PLCD1 Phosphoinositide phospholipase C in Gallus gallus [E1C3D8]

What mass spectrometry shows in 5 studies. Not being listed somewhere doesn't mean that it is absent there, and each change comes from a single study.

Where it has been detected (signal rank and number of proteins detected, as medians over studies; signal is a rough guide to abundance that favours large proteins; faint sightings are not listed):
embryonic fibroblasts: no. 300 of 2300 (1 study)
bursa of Fabricius (Gallus gallus with Reticuloendotheliosis virus): no. 980 of 5600 (1 study)
chondrogenic micromass culture: no. 1400 of 5900 (1 study)
liver: no. 2900 of 5300 (1 study)
brain: no. 3600 of 6300 (1 study)

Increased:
day 15 vs day 1 of chondrogenic culture, in chondrogenic micromass cultures from chicken embryonic limb bud chondroprogenitor cells: 3.2x (n=3)
day 6 vs day 1 of chondrogenic culture, in chondrogenic micromass cultures from chicken embryonic limb bud chondroprogenitor cells: 1.6x (n=3)